LRPAP1, LDL receptor related protein associated protein 1 in Equus caballus [F7C9H8]

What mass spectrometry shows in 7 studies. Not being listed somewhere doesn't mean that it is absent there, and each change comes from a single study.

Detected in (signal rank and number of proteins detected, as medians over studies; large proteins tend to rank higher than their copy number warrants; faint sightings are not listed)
  myofibroblasts — no. 410 of 3200 (1 study)
  right ventricle — no. 690 of 4600 (1 study)
  left ventricle — no. 730 of 3600 (2 studies, 710 to 760)
  right atrium — no. 820 of 3900 (2 studies, 780 to 860)
  left atrium — no. 950 of 3100 (3 studies, 760 to 1200)
  superficial digital flexor tendon — no. 1700 of 4600 (1 study)
  common digital extensor tendon — no. 1600 of 3800 (1 study)
  endometrium — no. 1200 of 2000 (1 study)
  deep digital flexor tendon — no. 1900 of 3900 (1 study)
  articular cartilage — no. 1800 of 3000 (1 study)